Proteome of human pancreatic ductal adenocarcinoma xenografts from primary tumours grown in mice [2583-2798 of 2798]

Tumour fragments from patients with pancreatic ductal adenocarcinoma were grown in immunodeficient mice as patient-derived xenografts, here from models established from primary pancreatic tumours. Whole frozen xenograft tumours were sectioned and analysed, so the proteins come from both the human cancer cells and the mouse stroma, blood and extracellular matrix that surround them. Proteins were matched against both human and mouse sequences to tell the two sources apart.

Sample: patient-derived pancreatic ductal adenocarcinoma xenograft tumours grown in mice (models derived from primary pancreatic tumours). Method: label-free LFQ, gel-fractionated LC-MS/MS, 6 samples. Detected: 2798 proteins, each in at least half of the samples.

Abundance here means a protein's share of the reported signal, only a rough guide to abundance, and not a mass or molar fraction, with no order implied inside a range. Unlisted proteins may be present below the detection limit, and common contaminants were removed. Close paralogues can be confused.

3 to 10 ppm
Alanine--tRNA ligase, cytoplasmic (Aars1) [Q8BGQ7] from Mus musculus; Multidrug resistance-associated protein 1 (ABCC1) [P33527] from Homo sapiens; Acyl-CoA dehydrogenase family member 10 (ACAD10) [Q6JQN1] from Homo sapiens; Acetyl-CoA acetyltransferase, cytosolic (Acat2) [Q8CAY6] from Mus musculus; Cytoplasmic aconitate hydratase (Aco1/Ireb2) [P28271] from Mus musculus; Peroxisomal acyl-coenzyme A oxidase 3 (Acox3) [Q9EPL9] from Mus musculus; Alcohol dehydrogenase class-3 (Adh5) [P28474] from Mus musculus; Adenylosuccinate lyase (Adsl) [P54822] from Mus musculus; N(4)-(beta-N-acetylglucosaminyl)-L-asparaginase (AGA) [P20933] from Homo sapiens; Apoptosis-inducing factor 1, mitochondrial (Aifm1) [Q9Z0X1] from Mus musculus; A-kinase anchor protein 12 (Akap12) [Q9WTQ5] from Mus musculus; AMP deaminase 2 (AMPD2) [Q01433] from Homo sapiens; Alpha-amylase 1 (Amy1) [P00687] from Mus musculus; AP-1 complex subunit sigma-2 (AP1S2) [P56377] from Homo sapiens; AP-3 complex subunit beta-1 (Ap3b1) [Q9Z1T1] from Mus musculus; AP-3 complex subunit delta-1 (Ap3d1) [O54774] from Mus musculus; Acylamino-acid-releasing enzyme (Apeh) [Q8R146] from Mus musculus; MICOS complex subunit Mic27 (Apool) [Q78IK4] from Mus musculus; Rho GTPase-activating protein 18 (ARHGAP18) [Q8N392] from Homo sapiens; Rho GTPase-activating protein 45 (Arhgap45) [Q3TBD2] from Mus musculus; Rho guanine nucleotide exchange factor 1 (Arhgef1) [Q61210] from Mus musculus; Rho guanine nucleotide exchange factor 2 (ARHGEF2) [Q92974] from Homo sapiens; Argininosuccinate lyase (Asl) [Q91YI0] from Mus musculus; Autophagy protein 5 (ATG5) [Q9H1Y0] from Homo sapiens; Calcium-transporting ATPase type 2C member 1 (ATP2C1) [P98194] from Homo sapiens; Lipid droplet-regulating VLDL assembly factor AUP1 (AUP1) [Q9Y679] from Homo sapiens; BAG family molecular chaperone regulator 3 (Bag3) [Q9JLV1] from Mus musculus; Tyrosine-protein kinase BAZ1B (BAZ1B) [Q9UIG0] from Homo sapiens; B-cell receptor-associated protein 29 (BCAP29) [Q9UHQ4] from Homo sapiens.
Dual E2 ubiquitin-conjugating enzyme/E3 ubiquitin-protein ligase BIRC6 (BIRC6) [Q9NR09] from Homo sapiens; UPF0696 protein C11orf68 (C11orf68) [Q9H3H3] from Homo sapiens; Multifunctional protein CAD (Cad) [B2RQC6] from Mus musculus; Mitochondrial potassium channel (CCDC51) [Q96ER9] from Homo sapiens; Coiled-coil domain-containing protein 90B, mitochondrial (Ccdc90b) [Q8C3X2] from Mus musculus; C-C motif chemokine 8 (Ccl8) [Q9Z121] from Mus musculus; ADP-ribosyl cyclase/cyclic ADP-ribose hydrolase 1 (Cd38) [P56528] from Mus musculus; CLIP-associating protein 1 (CLASP1) [Q7Z460] from Homo sapiens; CAP-Gly domain-containing linker protein 1 (CLIP1) [P30622] from Homo sapiens; Conserved oligomeric Golgi complex subunit 2 (COG2) [Q14746] from Homo sapiens; Conserved oligomeric Golgi complex subunit 3 (COG3) [Q96JB2] from Homo sapiens; Copine-3 (Cpne3) [Q8BT60] from Mus musculus; Serine/threonine-protein phosphatase CPPED1 (Cpped1) [Q8BFS6] from Mus musculus; Cleavage and polyadenylation specificity factor subunit 1 (CPSF1) [Q10570] from Homo sapiens; Beta/gamma crystallin domain-containing protein 1 (CRYBG1) [Q9Y4K1] from Homo sapiens; Cytochrome P450 4F3 (CYP4F3/CYP4F2) [Q08477] from Homo sapiens; m7GpppX diphosphatase (Dcps) [Q9DAR7] from Mus musculus; ATP-dependent RNA helicase DDX1 (Ddx1) [Q91VR5] from Mus musculus; Diacylglycerol kinase alpha (DGKA) [P23743] from Homo sapiens; D-glutamate cyclase, mitochondrial (DGLUCY) [Q7Z3D6] from Homo sapiens; Dynein axonemal assembly factor 5 (DNAAF5) [Q86Y56] from Homo sapiens; Dedicator of cytokinesis protein 1 (Dock1) [Q8BUR4] from Mus musculus; Deoxyhypusine hydroxylase (DOHH) [Q9BU89] from Homo sapiens; Dipeptidase 1 (Dpep1) [P31428] from Mus musculus; Desmoplakin (Dsp) [E9Q557] from Mus musculus; Extracellular matrix protein 1 (Ecm1) [Q61508] from Mus musculus; EH domain-containing protein 2 (Ehd2) [Q8BH64] from Mus musculus; Eukaryotic translation initiation factor 2 subunit 2 (Eif2s2) [Q99L45] from Mus musculus; Neutrophil elastase (Elane) [Q3UP87] from Mus musculus.
Ectonucleoside triphosphate diphosphohydrolase 1 (Entpd1) [P55772] from Mus musculus; Endoplasmic reticulum aminopeptidase 2 (ERAP2) [Q6P179] from Homo sapiens; Exocyst complex component 2 (EXOC2) [Q96KP1] from Homo sapiens; Exocyst complex component 8 (EXOC8) [Q8IYI6] from Homo sapiens; FAS-associated death domain protein (FADD) [Q13158] from Homo sapiens; Protein FAM98C (FAM98C) [Q17RN3] from Homo sapiens; Phenylalanine--tRNA ligase beta subunit (Farsb) [Q9WUA2] from Mus musculus; Filamin-binding LIM protein 1 (Fblim1) [Q71FD7] from Mus musculus; Low affinity immunoglobulin gamma Fc region receptor II (Fcgr2) [P08101] from Mus musculus; Ketosamine-3-kinase (FN3KRP) [Q9HA64] from Homo sapiens; Fibronectin type III domain-containing protein 3B (Fndc3b) [Q6NWW9] from Mus musculus; RNA-binding protein FXR2 (FXR2) [P51116] from Homo sapiens; Trifunctional purine biosynthetic protein adenosine-3 (Gart) [Q64737] from Mus musculus; Lysosomal acid glucosylceramidase (Gba1) [P17439] from Mus musculus; Guanylate-binding protein 2 (Gbp2) [Q9Z0E6] from Mus musculus; Glutamate--cysteine ligase regulatory subunit (GCLM) [P48507] from Homo sapiens; GH3 domain-containing protein (GHDC) [Q8N2G8] from Homo sapiens; Beta-galactosidase (GLB1) [P16278] from Homo sapiens; Golgi apparatus protein 1 (Glg1) [Q61543] from Mus musculus; Glia maturation factor gamma (Gmfg) [Q9ERL7] from Mus musculus; Dihydroxyacetone phosphate acyltransferase (GNPAT) [O15228] from Homo sapiens; Golgin subfamily A member 5 (GOLGA5) [Q8TBA6] from Homo sapiens; EKC/KEOPS complex subunit GON7 (GON7) [Q9BXV9] from Homo sapiens; E3 ubiquitin-protein ligase HECTD1 (HECTD1) [Q9ULT8] from Homo sapiens; 3'-5' exoribonuclease HELZ2 (HELZ2) [Q9BYK8] from Homo sapiens; Huntingtin-interacting protein 1 (Hip1) [Q8VD75] from Mus musculus; Iron-sulfur cluster assembly factor IBA57, mitochondrial (IBA57) [Q5T440] from Homo sapiens; GTP-binding protein (Ifi47) [Q61635] from Mus musculus; Cation-independent mannose-6-phosphate receptor (Igf2r) [Q07113] from Mus musculus.
Ras GTPase-activating-like protein IQGAP2 (Iqgap2) [Q3UQ44] from Mus musculus; Interleukin-1 receptor-associated kinase 4 (Irak4) [Q8R4K2] from Mus musculus; Far upstream element-binding protein 2 (Khsrp) [Q3U0V1] from Mus musculus; Kng2 protein (Kng2) [Q6S9I0] from Mus musculus; Laminin subunit alpha-5 (LAMA5) [O15230] from Homo sapiens; Leucine--tRNA ligase, cytoplasmic (Lars1) [Q8BMJ2] from Mus musculus; Delta(14)-sterol reductase LBR (LBR) [Q14739] from Homo sapiens; L-lactate dehydrogenase B chain (Ldhb) [P16125] from Mus musculus; Lamin-B2 (Lmnb2) [P21619] from Mus musculus; Lysyl oxidase homolog 2 (Loxl2) [P58022] from Mus musculus; Metastasis-associated in colon cancer protein 1 (MACC1) [Q6ZN28] from Homo sapiens; Mitochondrial assembly of ribosomal large subunit protein 1 (MALSU1) [Q96EH3] from Homo sapiens; Alpha-mannosidase 2 (Man2a1) [P27046] from Mus musculus; Matrilin-2 (MATN2) [O00339] from Homo sapiens; Transport and Golgi organization protein 1 homolog (MIA3) [Q5JRA6] from Homo sapiens; [F-actin]-monooxygenase MICAL2 (MICAL2) [O94851] from Homo sapiens; Proliferation marker protein Ki-67 (MKI67) [P46013] from Homo sapiens; Malonyl-CoA decarboxylase, mitochondrial (MLYCD) [O95822] from Homo sapiens; 72 kDa type IV collagenase (MMP2) [P08253] from Homo sapiens; Mannosyl-oligosaccharide glucosidase (Mogs) [Q80UM7] from Mus musculus; Maestro heat-like repeat-containing protein family member 1 (Mroh1) [E0CZ22] from Mus musculus; Mitochondrial amidoxime reducing component 2 (Mtarc2) [Q922Q1] from Mus musculus; Myb-binding protein 1A (Mybbp1a) [Q7TPV4] from Mus musculus; Unconventional myosin-Id (Myo1d) [Q5SYD0] from Mus musculus; Unconventional myosin-Ie (Myo1e) [E9Q634] from Mus musculus; Unconventional myosin-If (Myo1f) [P70248] from Mus musculus; Unconventional myosin-VI (Myo6) [Q64331] from Mus musculus; N-alpha-acetyltransferase 25, NatB auxiliary subunit (NAA25) [Q14CX7] from Homo sapiens; Alpha-N-acetylgalactosaminidase (NAGA) [P17050] from Homo sapiens.
Alpha-N-acetylglucosaminidase (NAGLU) [P54802] from Homo sapiens; NBAS subunit of NRZ tethering complex (NBAS) [A2RRP1] from Homo sapiens; Cytoplasmic protein NCK2 (Nck2) [O55033] from Mus musculus; NADH dehydrogenase [ubiquinone] iron-sulfur protein 2, mitochondrial (Ndufs2) [D3YXT0] from Mus musculus; Nucleolar protein 6 (NOL6) [Q9H6R4] from Homo sapiens; BOS complex subunit NOMO1 (Nomo1) [Q6GQT9] from Mus musculus; Nardilysin (NRDC) [O43847] from Homo sapiens; NSFL1 cofactor p47 (Nsfl1c) [Q9CZ44] from Mus musculus; Nuclear pore complex protein Nup133 (NUP133) [Q8WUM0] from Homo sapiens; Nuclear pore complex protein Nup98-Nup96 (NUP98) [P52948] from Homo sapiens; tRNA N6-adenosine threonylcarbamoyltransferase (OSGEP) [Q9NPF4] from Homo sapiens; Poly(A)-specific ribonuclease PARN (PARN) [O95453] from Homo sapiens; Protein mono-ADP-ribosyltransferase PARP14 (PARP14) [Q460N5] from Homo sapiens; Propionyl-CoA carboxylase alpha chain, mitochondrial (Pcca) [Q91ZA3] from Mus musculus; Propionyl-CoA carboxylase beta chain, mitochondrial (PCCB) [P05166] from Homo sapiens; PDZ and LIM domain protein 2 (PDLIM2) [Q96JY6] from Homo sapiens; Pyruvate dehydrogenase phosphatase regulatory subunit, mitochondrial (PDPR) [Q8NCN5] from Homo sapiens; Proline-, glutamic acid- and leucine-rich protein 1 (PELP1) [Q8IZL8] from Homo sapiens; Phosphoribosylformylglycinamidine synthase (PFAS) [O15067] from Homo sapiens; Serine/threonine-protein kinase N2 (PKN2) [Q16513] from Homo sapiens; Phospholipase B-like 1 (Plbd1) [Q8VCI0] from Mus musculus; Pleckstrin homology domain-containing family A member 6 (PLEKHA6) [Q9Y2H5] from Homo sapiens; Procollagen-lysine,2-oxoglutarate 5-dioxygenase 2 (Plod2) [Q9R0B9] from Mus musculus; Phospholipid transfer protein (Pltp) [P55065] from Mus musculus; Plexin-B2 (Plxnb2) [B2RXS4] from Mus musculus; Bifunctional polynucleotide phosphatase/kinase (PNKP) [Q96T60] from Homo sapiens; Protein phosphatase 1 regulatory subunit 21 (PPP1R21) [Q6ZMI0] from Homo sapiens; Receptor-type tyrosine-protein phosphatase eta (PTPRJ) [Q12913] from Homo sapiens; Peptidyl-tRNA hydrolase 2, mitochondrial (Ptrh2) [Q8R2Y8] from Mus musculus.
Glycogen phosphorylase, liver form (Pygl) [Q9ET01] from Mus musculus; Queuosine 5'-phosphate N-glycosylase/hydrolase (QNG1) [G3X8U3] from Mus musculus; Rab11 family-interacting protein 5 (Rab11fip5) [Q8R361] from Mus musculus; Ras-related protein Rab-2B (RAB2B) [Q8WUD1] from Homo sapiens; Ras-associated and pleckstrin homology domains-containing protein 1 (RAPH1) [Q70E73] from Homo sapiens; Ras GTPase-activating protein 1 (RASA1) [P20936] from Homo sapiens; RNA-binding protein 15 (RBM15) [Q96T37] from Homo sapiens; Antiviral innate immune response receptor RIG-I (Rigi) [Q6Q899] from Mus musculus; Receptor-interacting serine/threonine-protein kinase 3 (Ripk3) [Q9QZL0] from Mus musculus; Ribose-5-phosphate isomerase (Rpia) [P47968] from Mus musculus; Ribonuclease P protein subunit p30 (RPP30) [P78346] from Homo sapiens; Serum amyloid A-1 protein (Saa1/Saa3) [P05366] from Mus musculus; Deoxynucleoside triphosphate triphosphohydrolase SAMHD1 (SAMHD1) [Q9Y3Z3] from Homo sapiens; Selenocysteine lyase (SCLY) [Q96I15] from Homo sapiens; N-terminal kinase-like protein (SCYL1) [Q96KG9] from Homo sapiens; Superkiller complex protein 3 (SKIC3) [Q6PGP7] from Homo sapiens; Zinc transporter SLC39A7 (Slc39a7) [Q31125] from Mus musculus; Schlafen family member 5 (Slfn5) [Q8CBA2] from Mus musculus; SAFB-like transcription modulator (SLTM) [Q9NWH9] from Homo sapiens; Sorting nexin-9 (Snx9) [Q91VH2] from Mus musculus; Signal transducer and activator of transcription 1 (Stat1) [P42225] from Mus musculus; Serine/threonine-protein kinase 38 (STK38) [Q15208] from Homo sapiens; Steryl-sulfatase (Sts) [P50427] from Mus musculus; Activated RNA polymerase II transcriptional coactivator p15 (Sub1) [P11031] from Mus musculus; Testis-expressed protein 264 (TEX264) [Q9Y6I9] from Homo sapiens; Transmembrane protein 106B (TMEM106B) [Q9NUM4] from Homo sapiens; Tenascin-X (TNXB/TNXA) [P22105] from Homo sapiens; Trafficking protein particle complex subunit 11 (Trappc11) [B2RXC1] from Mus musculus; Tubulin beta-6 chain (TUBB6) [Q9BUF5] from Homo sapiens.
Uveal autoantigen with coiled-coil domains and ankyrin repeats (UACA) [Q9BZF9] from Homo sapiens; Ubiquitin-like modifier-activating enzyme 5 (Uba5) [Q8VE47] from Mus musculus; (E3-independent) E2 ubiquitin-conjugating enzyme (UBE2O) [Q9C0C9] from Homo sapiens; E3 ubiquitin-protein ligase UBR1 (UBR1) [Q8IWV7] from Homo sapiens; Ubiquitin carboxyl-terminal hydrolase 9X (Usp9x) [P70398] from Mus musculus; Intermembrane lipid transfer protein VPS13C (VPS13C) [Q709C8] from Homo sapiens; Vacuolar protein sorting-associated protein 26C (VPS26C) [O14972] from Homo sapiens; Syndetin (VPS50) [Q96JG6] from Homo sapiens; V-set and immunoglobulin domain-containing protein 2 (VSIG2) [Q96IQ7] from Homo sapiens; von Willebrand factor A domain-containing protein 5A (VWA5A) [O00534] from Homo sapiens; WASH complex subunit 2A (WASHC2A/WASHC2C) [Q641Q2] from Homo sapiens; YY1-associated factor 2 (YAF2) [Q8IY57] from Homo sapiens; Protein YIF1A (YIF1A) [O95070] from Homo sapiens.

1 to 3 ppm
Golgi resident protein GCP60 (Acbd3) [Q8BMP6] from Mus musculus; Angiotensin-converting enzyme (ACE) [P12821] from Homo sapiens; Activity-dependent neuroprotector homeobox protein (ADNP) [Q9H2P0] from Homo sapiens; Arfaptin-1 (Arfip1) [G5E8V9] from Mus musculus; BAG family molecular chaperone regulator 3 (BAG3) [O95817] from Homo sapiens; E3 ubiquitin-protein ligase CBL (Cbl/Cblb) [P22682] from Mus musculus; Dystonin (DST) [Q03001] from Homo sapiens; Eukaryotic translation initiation factor 2A (Eif2a) [Q8BJW6] from Mus musculus; Ectonucleoside triphosphate diphosphohydrolase 2 (Entpd2) [O55026] from Mus musculus; FERM, ARHGEF and pleckstrin domain-containing protein 1 (FARP1) [Q9Y4F1] from Homo sapiens; Golgi-specific brefeldin A-resistance guanine nucleotide exchange factor 1 (Gbf1) [Q6DFZ1] from Mus musculus; Glypican-1 (GPC1) [P35052] from Homo sapiens; Interferon-induced very large GTPase 1 (Gvin1) [Q80SU7] from Mus musculus; HLA class I histocompatibility antigen, alpha chain F (HLA-F) [P30511] from Homo sapiens; DNA ligase 3 (LIG3) [P49916] from Homo sapiens; Latent-transforming growth factor beta-binding protein 3 (Ltbp3) [Q61810] from Mus musculus; Alpha-mannosidase 2C1 (Man2c1) [Q91W89] from Mus musculus; Protein Niban 1 (NIBAN1) [Q9BZQ8] from Homo sapiens; NAD(P) transhydrogenase, mitochondrial (Nnt) [Q61941] from Mus musculus; Nucleobindin-2 (NUCB2) [P80303] from Homo sapiens; 1-phosphatidylinositol 4,5-bisphosphate phosphodiesterase gamma-1 (Plcg1) [Q62077] from Mus musculus; Protein O-glucosyltransferase 1 (Poglut1) [Q8BYB9] from Mus musculus; cAMP-dependent protein kinase type II-alpha regulatory subunit (Prkar2a) [P12367] from Mus musculus; RanBP2-like and GRIP domain-containing protein 3 (RGPD3/RGPD4) [A6NKT7] from Homo sapiens; Paired amphipathic helix protein Sin3a (SIN3A) [Q96ST3] from Homo sapiens; Serine/arginine repetitive matrix protein 2 (Srrm2) [Q8BTI8] from Mus musculus; TBC1 domain family member 8B (TBC1D8B) [Q0IIM8] from Homo sapiens.
Vacuolar protein sorting-associated protein 53 homolog (VPS53) [Q5VIR6] from Homo sapiens.

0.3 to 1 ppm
BLOC-1-related complex subunit 6 (BORCS6) [Q96GS4].